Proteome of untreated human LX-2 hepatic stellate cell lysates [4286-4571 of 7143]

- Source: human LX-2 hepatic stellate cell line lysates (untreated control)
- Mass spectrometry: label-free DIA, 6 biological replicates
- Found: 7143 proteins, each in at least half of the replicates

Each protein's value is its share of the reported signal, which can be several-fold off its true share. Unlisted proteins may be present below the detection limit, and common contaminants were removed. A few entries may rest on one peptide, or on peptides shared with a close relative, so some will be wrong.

4286. Cyclin-dependent kinase 2-associated protein 1 (CDK2AP1)	23 ppm
4287. Large ribosomal subunit protein uL2m (MRPL2)	23 ppm
4288. Intercellular adhesion molecule 2 (ICAM2)	23 ppm
4289. tRNA N6-adenosine threonylcarbamoyltransferase, mitochondrial (OSGEPL1)	23 ppm
4290. DmX-like protein 1 (DMXL1)	23 ppm
4291. Thiamine-triphosphatase (THTPA)	23 ppm
4292. Mitochondrial inner membrane protein Mpv17 (MPV17)	23 ppm
4293. Syntaxin-10 (STX10)	23 ppm
4294. MORF4 family-associated protein 1 (MRFAP1)	23 ppm
4295. Activating signal cointegrator 1 complex subunit 1 (ASCC1)	23 ppm
4296. Ras association domain-containing protein 7 (RASSF7)	23 ppm
4297. Cystathionine gamma-lyase (CTH)	23 ppm
4298. Transcription initiation factor TFIID subunit 9B (TAF9B)	23 ppm
4299. BCAS3 microtubule associated cell migration factor (BCAS3)	23 ppm
4300. E3 ubiquitin-protein ligase RNF149 (RNF149)	23 ppm
4301. NFX1-type zinc finger-containing protein 1 (ZNFX1)	23 ppm
4302. Retinoic acid receptor RXR-beta (RXRB)	23 ppm
4303. Tumor necrosis factor receptor superfamily member 10B (TNFRSF10B)	23 ppm
4304. Integrin alpha-7 (ITGA7)	23 ppm
4305. Dual specificity protein phosphatase 12 (DUSP12)	23 ppm
4306. Seipin (BSCL2)	23 ppm
4307. Syntaxin-binding protein 5 (STXBP5)	23 ppm
4308. Cytoskeleton-associated protein 2-like (CKAP2L)	23 ppm
4309. COMM domain-containing protein 5 (COMMD5)	23 ppm
4310. Gamma-tubulin complex component 4 (TUBGCP4)	22 ppm
4311. Ataxin-7-like protein 3B (ATXN7L3B)	22 ppm
4312. Constitutive coactivator of PPAR-gamma-like protein 2 (FAM120C)	22 ppm
4313. 18S rRNA (guanine-N(7))-methyltransferase (BUD23)	22 ppm
4314. Guanylate-binding protein 2 (GBP2)	22 ppm
4315. FAST kinase domain-containing protein 2, mitochondrial (FASTKD2)	22 ppm
4316. Integrin beta-5 (ITGB5)	22 ppm
4317. 5-cytosine rRNA methyltransferase NSUN4 (NSUN4)	22 ppm
4318. Protein FAM76B (FAM76B)	22 ppm
4319. NAD(P)H oxidoreductase RTN4IP1, mitochondrial (RTN4IP1)	22 ppm
4320. Telomere-associated protein RIF1 (RIF1)	22 ppm
4321. Diacylglycerol lipase-beta (DAGLB)	22 ppm
4322. Heat shock factor-binding protein 1 (HSBP1)	22 ppm
4323. Nucleolar protein 16 (NOP16)	22 ppm
4324. Uncharacterized protein CXorf38 (CXorf38)	22 ppm
4325. Lipoamide acyltransferase component of branched-chain alpha-keto acid dehydrogenase complex, mitochondrial (DBT)	22 ppm
4326. Large ribosomal subunit protein uL14m (MRPL14)	22 ppm
4327. PDZ and LIM domain protein 3 (PDLIM3)	22 ppm
4328. ATP-dependent zinc metalloprotease YME1L1 (YME1L1)	22 ppm
4329. Protein OS-9 (OS9)	22 ppm
4330. Beta-arrestin-2 (ARRB2)	22 ppm
4331. Kynurenine--oxoglutarate transaminase 1 (KYAT1)	22 ppm
4332. 1-acyl-sn-glycerol-3-phosphate acyltransferase gamma (AGPAT3)	22 ppm
4333. Mitochondrial import inner membrane translocase subunit Tim21 (TIMM21)	22 ppm
4334. NADH-ubiquinone oxidoreductase chain 5 (MT-ND5)	22 ppm
4335. Protocadherin-7 (PCDH7)	22 ppm
4336. Katanin p60 ATPase-containing subunit A-like 1 (KATNAL1)	22 ppm
4337. Ubiquitin-associated protein 2 (UBAP2)	22 ppm
4338. DDB1- and CUL4-associated factor 8 (DCAF8)	22 ppm
4339. H/ACA ribonucleoprotein complex subunit DKC1 (DKC1)	22 ppm
4340. Small ribosomal subunit protein uS12m (MRPS12)	22 ppm
4341. Ribosome-recycling factor, mitochondrial (MRRF)	22 ppm
4342. Coatomer subunit zeta-2 (COPZ2)	22 ppm
4343. Trafficking protein particle complex subunit 2-like protein (TRAPPC2L)	22 ppm
4344. Zinc finger protein 24 (ZNF24)	22 ppm
4345. Protein Churchill (CHURC1)	22 ppm
4346. Protein PRRC2B (PRRC2B)	22 ppm
4347. Apoptosis-stimulating of p53 protein 2 (TP53BP2)	22 ppm
4348. Synaptotagmin-like protein 4 (SYTL4)	22 ppm
4349. Pre-B-cell leukemia transcription factor 1 (PBX1)	22 ppm
4350. Metalloproteinase inhibitor 3 (TIMP3)	22 ppm
4351. Kinetochore protein Spc25 (SPC25)	22 ppm
4352. Beta-mannosidase (MANBA)	22 ppm
4353. Histone acetyltransferase KAT8 (KAT8)	22 ppm
4354. Protein farnesyltransferase subunit beta (FNTB)	22 ppm
4355. Stromal membrane-associated protein 2 (SMAP2)	22 ppm
4356. Ephrin type-A receptor 4 (EPHA4)	22 ppm
4357. LIM and senescent cell antigen-like-containing domain protein 3 (LIMS3/LIMS4)	22 ppm
4358. MICAL-like protein 2 (MICALL2)	22 ppm
4359. Sorting nexin-21 (SNX21)	22 ppm
4360. ATP synthase mitochondrial F1 complex assembly factor 2 (ATPAF2)	22 ppm
4361. 2-iminobutanoate/2-iminopropanoate deaminase (RIDA)	22 ppm
4362. Transmembrane emp24 domain-containing protein 1 (TMED1)	22 ppm
4363. Serine/threonine-protein kinase B-raf (BRAF)	22 ppm
4364. Xylosyltransferase 2 (XYLT2)	22 ppm
4365. DNA-directed RNA polymerase I subunit RPA1 (POLR1A)	22 ppm
4366. V-type proton ATPase 116 kDa subunit a 2 (ATP6V0A2)	22 ppm
4367. Mitochondrial intermembrane space import and assembly protein 40 (CHCHD4)	22 ppm
4368. Glutaminyl-peptide cyclotransferase-like protein (QPCTL)	22 ppm
4369. Mitogen-activated protein kinase 8 (MAPK8)	22 ppm
4370. Pre-mRNA-splicing factor ATP-dependent RNA helicase PRP16 (DHX38)	22 ppm
4371. RNA N(6)-adenosine-methyltransferase METTL16 (METTL16)	22 ppm
4372. Mitochondrial import inner membrane translocase subunit Tim8 B (TIMM8B)	22 ppm
4373. Large ribosomal subunit protein uL23m (MRPL23)	22 ppm
4374. Myotubularin (MTM1)	22 ppm
4375. Selenocysteine lyase (SCLY)	22 ppm
4376. Ras-related protein Rab-2B (RAB2B)	22 ppm
4377. MAP kinase-activated protein kinase 2 (MAPKAPK2)	22 ppm
4378. Valine--tRNA ligase, mitochondrial (VARS2)	22 ppm
4379. HAUS augmin-like complex subunit 4 (HAUS4)	22 ppm
4380. Glycosaminoglycan xylosylkinase (FAM20B)	22 ppm
4381. Desmoplakin (DSP)	22 ppm
4382. 45 kDa calcium-binding protein (SDF4)	22 ppm
4383. Protein-lysine 6-oxidase (LOX)	22 ppm
4384. Nucleotidyltransferase MB21D2 (MB21D2)	22 ppm
4385. Protein FAM83D (FAM83D)	22 ppm
4386. DnaJ homolog subfamily B member 12 (DNAJB12)	22 ppm
4387. Adenylyltransferase and sulfurtransferase MOCS3 (MOCS3)	22 ppm
4388. Tuftelin-interacting protein 11 (TFIP11)	22 ppm
4389. Protein zwilch homolog (ZWILCH)	22 ppm
4390. Uridine phosphorylase 1 (UPP1)	22 ppm
4391. Peptide-N(4)-(N-acetyl-beta-glucosaminyl)asparagine amidase (NGLY1)	22 ppm
4392. Origin recognition complex subunit 5 (ORC5)	22 ppm
4393. Protein zyg-11 homolog B (ZYG11B)	22 ppm
4394. 6-phosphofructo-2-kinase/fructose-2,6-bisphosphatase 4 (PFKFB4)	22 ppm
4395. 5'-deoxynucleotidase HDDC2 (HDDC2)	22 ppm
4396. Glucoside xylosyltransferase 1 (GXYLT1)	22 ppm
4397. N-alpha-acetyltransferase 80 (NAA80)	22 ppm
4398. Pre-mRNA-processing factor 17 (CDC40)	22 ppm
4399. ERI1 exoribonuclease 3 (ERI3)	22 ppm
4400. Protein mono-ADP-ribosyltransferase PARP16 (PARP16)	22 ppm
4401. Target of rapamycin complex subunit LST8 (MLST8)	22 ppm
4402. WD repeat-containing protein 26 (WDR26)	22 ppm
4403. 1-acyl-sn-glycerol-3-phosphate acyltransferase epsilon (AGPAT5)	22 ppm
4404. Pyruvate dehydrogenase protein X component, mitochondrial (PDHX)	22 ppm
4405. Mitochondrial glutamate carrier 1 (SLC25A22)	22 ppm
4406. GDNF family receptor alpha-1 (GFRA1)	22 ppm
4407. SR-related and CTD-associated factor 4 (SCAF4)	22 ppm
4408. Large ribosomal subunit protein uL3m (MRPL3)	22 ppm
4409. Myotubularin-related protein 5 (SBF1)	22 ppm
4410. Uncharacterized protein C9orf40 (C9orf40)	22 ppm
4411. Non-histone chromosomal protein HMG-17 (HMGN2)	22 ppm
4412. Complex I intermediate-associated protein 30, mitochondrial (NDUFAF1)	22 ppm
4413. Cleavage and polyadenylation specificity factor subunit 3 (CPSF3)	21 ppm
4414. Synaptotagmin-like protein 2 (SYTL2)	21 ppm
4415. Pleckstrin homology domain-containing family A member 2 (PLEKHA2)	21 ppm
4416. Pregnancy-specific beta-1-glycoprotein 4 (PSG4)	21 ppm
4417. Phagosome assembly factor 1 (PHAF1)	21 ppm
4418. Protein Shroom1 (SHROOM1)	21 ppm
4419. Lysosomal phospholipase A and acyltransferase (PLA2G15)	21 ppm
4420. Leupaxin (LPXN)	21 ppm
4421. RING-type E3 ubiquitin-protein ligase PPIL2 (PPIL2)	21 ppm
4422. ADP-ribosyl cyclase/cyclic ADP-ribose hydrolase 2 (BST1)	21 ppm
4423. ADP-ribose glycohydrolase OARD1 (OARD1)	21 ppm
4424. NADH-ubiquinone oxidoreductase chain 2 (MT-ND2)	21 ppm
4425. Nuclear receptor coactivator 7 (NCOA7)	21 ppm
4426. Egl nine homolog 1 (EGLN1)	21 ppm
4427. Diphthine methyl ester synthase (DPH5)	21 ppm
4428. Ribonuclease 4 (RNASE4)	21 ppm
4429. Actin-histidine N-methyltransferase (SETD3)	21 ppm
4430. Ecotropic viral integration site 5 protein homolog (EVI5)	21 ppm
4431. Homer protein homolog 3 (HOMER3)	21 ppm
4432. Delta(14)-sterol reductase TM7SF2 (TM7SF2)	21 ppm
4433. Dimethyladenosine transferase 1, mitochondrial (TFB1M)	21 ppm
4434. Dihydropyrimidine dehydrogenase [NADP(+)] (DPYD)	21 ppm
4435. Ectonucleotide pyrophosphatase/phosphodiesterase family member 1 (ENPP1)	21 ppm
4436. Maestro heat-like repeat-containing protein family member 1 (MROH1)	21 ppm
4437. Small ribosomal subunit protein uS14m (MRPS14)	21 ppm
4438. Actin-related protein 5 (ACTR5)	21 ppm
4439. AP-4 complex accessory subunit Tepsin (TEPSIN)	21 ppm
4440. Regulatory-associated protein of mTOR (RPTOR)	21 ppm
4441. Acylphosphatase-2 (ACYP2)	21 ppm
4442. Phosphatidylinositol-3,5-bisphosphate 3-phosphatase MTMR6 (MTMR6)	21 ppm
4443. ATP-binding cassette sub-family C member 4 (ABCC4)	21 ppm
4444. Target of EGR1 protein 1 (TOE1)	21 ppm
4445. Large ribosomal subunit protein uL24m (MRPL24)	21 ppm
4446. tRNA N(3)-cytidine methyltransferase METTL2B (METTL2B)	21 ppm
4447. Cyclin-D1-binding protein 1 (CCNDBP1)	21 ppm
4448. Glycerol-3-phosphate acyltransferase 4 (GPAT4)	21 ppm
4449. Arginase-2, mitochondrial (ARG2)	21 ppm
4450. NADH dehydrogenase [ubiquinone] 1 alpha subcomplex subunit 7 (NDUFA7)	21 ppm
4451. TBC1 domain family member 24 (TBC1D24)	21 ppm
4452. Sulfite oxidase, mitochondrial (SUOX)	21 ppm
4453. mRNA-capping enzyme (RNGTT)	21 ppm
4454. Ragulator complex protein LAMTOR3 (LAMTOR3)	21 ppm
4455. SH3 domain-containing protein 19 (SH3D19)	21 ppm
4456. Superkiller complex protein 2 (SKIC2)	21 ppm
4457. MAGUK p55 subfamily member 2 (MPP2)	21 ppm
4458. Semaphorin-3C (SEMA3C)	21 ppm
4459. Coiled-coil domain-containing protein 80 (CCDC80)	21 ppm
4460. Mediator of RNA polymerase II transcription subunit 18 (MED18)	21 ppm
4461. THO complex subunit 6 (THOC6)	21 ppm
4462. WW domain-binding protein 4 (WBP4)	21 ppm
4463. Vacuolar-sorting protein SNF8 (SNF8)	21 ppm
4464. Death domain-associated protein 6 (DAXX)	21 ppm
4465. Ubiquitin carboxyl-terminal hydrolase 19 (USP19)	21 ppm
4466. Protein FAM3A (FAM3A)	21 ppm
4467. Nucleoside diphosphate kinase 3 (NME3)	21 ppm
4468. Kinesin heavy chain isoform 5C (KIF5C)	21 ppm
4469. Rho GTPase-activating protein 7 (DLC1)	21 ppm
4470. Lysyl oxidase homolog 2 (LOXL2)	21 ppm
4471. Unconventional myosin-Vb (MYO5B)	21 ppm
4472. Spindle and centriole-associated protein 1 (SPICE1)	21 ppm
4473. Ceramide-1-phosphate transfer protein (CPTP)	21 ppm
4474. PX domain-containing protein kinase-like protein (PXK)	21 ppm
4475. Glutathione S-transferase C-terminal domain-containing protein (GSTCD)	21 ppm
4476. RNA-binding E3 ubiquitin-protein ligase MEX3C (MEX3C)	21 ppm
4477. Protein phosphatase 1 regulatory subunit 35 (PPP1R35)	21 ppm
4478. Kinesin-like protein KIF13B (KIF13B)	21 ppm
4479. Frizzled-1 (FZD1)	21 ppm
4480. Ribonucleoside-diphosphate reductase subunit M2 B (RRM2B)	21 ppm
4481. Protein SYS1 homolog (SYS1)	21 ppm
4482. 3-hydroxy-3-methylglutaryl-coenzyme A reductase (HMGCR)	21 ppm
4483. TELO2-interacting protein 2 (TTI2)	21 ppm
4484. Serine/threonine-protein phosphatase 2A 56 kDa regulatory subunit gamma isoform (PPP2R5C)	21 ppm
4485. Gamma-tubulin complex component 6 (TUBGCP6)	21 ppm
4486. COMM domain-containing protein 10 (COMMD10)	21 ppm
4487. ATP-dependent RNA helicase DDX3Y (DDX3Y)	21 ppm
4488. Vascular endothelial zinc finger 1 (VEZF1)	21 ppm
4489. Ubiquitin-like protein 7 (UBL7)	21 ppm
4490. Amyloid beta precursor protein binding family B member 2 (APBB2)	21 ppm
4491. Zinc finger C2HC domain-containing protein 1A (ZC2HC1A)	21 ppm
4492. Bisphosphoglycerate mutase (BPGM)	21 ppm
4493. E3 ubiquitin-protein ligase RING2 (RNF2)	21 ppm
4494. Squalene monooxygenase (SQLE)	21 ppm
4495. Layilin (LAYN)	21 ppm
4496. Metaxin-3 (MTX3)	21 ppm
4497. Golgin subfamily A member 1 (GOLGA1)	21 ppm
4498. Snurportin-1 (SNUPN)	21 ppm
4499. Serine/threonine-protein phosphatase 2B catalytic subunit beta isoform (PPP3CB)	21 ppm
4500. Hepatoma-derived growth factor-related protein 3 (HDGFL3)	21 ppm
4501. FERM domain-containing protein 4A (FRMD4A)	21 ppm
4502. Tubby-related protein 3 (TULP3)	21 ppm
4503. Partitioning defective 3 homolog (PARD3)	21 ppm
4504. Bromodomain-containing protein 8 (BRD8)	21 ppm
4505. Chromodomain-helicase-DNA-binding protein 3 (CHD3)	21 ppm
4506. N(6)-adenosine-methyltransferase non-catalytic subunit METTL14 (METTL14)	21 ppm
4507. Glutamine-dependent NAD(+) synthetase (NADSYN1)	21 ppm
4508. Transcription initiation factor IIA subunit 1 (GTF2A1)	21 ppm
4509. Syndecan-4 (SDC4)	21 ppm
4510. Ribonucleases P/MRP protein subunit POP1 (POP1)	21 ppm
4511. Probable ATP-dependent RNA helicase DHX40 (DHX40)	20 ppm
4512. Cyclin-H (CCNH)	20 ppm
4513. COMM domain-containing protein 7 (COMMD7)	20 ppm
4514. WD repeat-containing protein 62 (WDR62)	20 ppm
4515. Versican core protein (VCAN)	20 ppm
4516. General transcription factor 3C polypeptide 3 (GTF3C3)	20 ppm
4517. Protein FAM8A1 (FAM8A1)	20 ppm
4518. Protein eva-1 homolog A (EVA1A)	20 ppm
4519. E3 ubiquitin-protein ligase TRIM58 (TRIM58)	20 ppm
4520. Glia maturation factor gamma (GMFG)	20 ppm
4521. Nuclear receptor coactivator 5 (NCOA5)	20 ppm
4522. Gamma-aminobutyric acid receptor-associated protein-like 1 (GABARAPL1)	20 ppm
4523. Zinc finger HIT domain-containing protein 2 (ZNHIT2)	20 ppm
4524. Ubiquitin carboxyl-terminal hydrolase 32 (USP32)	20 ppm
4525. N-alpha-acetyltransferase 40 (NAA40)	20 ppm
4526. Sorbin and SH3 domain-containing protein 1 (SORBS1)	20 ppm
4527. Endoplasmic reticulum membrane protein complex subunit 7 (EMC7)	20 ppm
4528. [F-actin]-monooxygenase MICAL3 (MICAL3)	20 ppm
4529. Eukaryotic elongation factor 2 kinase (EEF2K)	20 ppm
4530. Geranylgeranyl transferase type-1 subunit beta (PGGT1B)	20 ppm
4531. Retinoic acid-induced protein 3 (GPRC5A)	20 ppm
4532. DNA-directed RNA polymerase III subunit RPC6 (POLR3F)	20 ppm
4533. G-protein coupled receptor-associated protein LMBRD2 (LMBRD2)	20 ppm
4534. Protein max (MAX)	20 ppm
4535. von Willebrand factor A domain-containing protein 8 (VWA8)	20 ppm
4536. Alpha-1,3-mannosyl-glycoprotein 4-beta-N-acetylglucosaminyltransferase B (MGAT4B)	20 ppm
4537. Chromodomain-helicase-DNA-binding protein 1-like (CHD1L)	20 ppm
4538. Stromal interaction molecule 1 (STIM1)	20 ppm
4539. Inositol hexakisphosphate and diphosphoinositol-pentakisphosphate kinase 2 (PPIP5K2)	20 ppm
4540. MHC class II regulatory factor RFX1 (RFX1)	20 ppm
4541. Methylthioribulose-1-phosphate dehydratase (APIP)	20 ppm
4542. CAAX prenyl protease 2 (RCE1)	20 ppm
4543. [Pyruvate dehydrogenase (acetyl-transferring)] kinase isozyme 2, mitochondrial (PDK2)	20 ppm
4544. Protocadherin gamma-B4 (PCDHGB4)	20 ppm
4545. BMP-2-inducible protein kinase (BMP2K)	20 ppm
4546. High affinity copper uptake protein 1 (SLC31A1)	20 ppm
4547. Ubiquitin carboxyl-terminal hydrolase 22 (USP22)	20 ppm
4548. Phosphatidylinositol 3-kinase regulatory subunit beta (PIK3R2)	20 ppm
4549. Tumor suppressor candidate 2 (TUSC2)	20 ppm
4550. Breast cancer metastasis-suppressor 1 (BRMS1)	20 ppm
4551. 3'-5' exoribonuclease HELZ2 (HELZ2)	20 ppm
4552. Carboxypeptidase Q (CPQ)	20 ppm
4553. Phosphorylase b kinase gamma catalytic chain, liver/testis isoform (PHKG2)	20 ppm
4554. Transport and Golgi organization protein 1 homolog (MIA3)	20 ppm
4555. Ribosomal RNA processing protein 1 homolog B (RRP1B)	20 ppm
4556. HEAT repeat-containing protein 1 (HEATR1)	20 ppm
4557. Solute carrier family 67 member A1 (SLC67A1)	20 ppm
4558. UV radiation resistance-associated gene protein (UVRAG)	20 ppm
4559. Inactive ubiquitin thioesterase OTULINL (OTULINL)	20 ppm
4560. Neuropilin-2 (NRP2)	20 ppm
4561. Cyclin-K (CCNK)	20 ppm
4562. Peroxisomal bifunctional enzyme (EHHADH)	20 ppm
4563. Vacuolar protein sorting-associated protein 37B (VPS37B)	20 ppm
4564. F-box only protein 30 (FBXO30)	20 ppm
4565. RNA-binding protein NOB1 (NOB1)	20 ppm
4566. Protein Red (IK)	20 ppm
4567. Mitogen-activated protein kinase 7 (MAPK7)	20 ppm
4568. Protein AAR2 homolog (AAR2)	20 ppm
4569. Paralemmin-3 (PALM3)	20 ppm
4570. Serine/threonine-protein phosphatase 2A 56 kDa regulatory subunit beta isoform (PPP2R5B)	20 ppm
4571. Shootin-1 (SHTN1)	20 ppm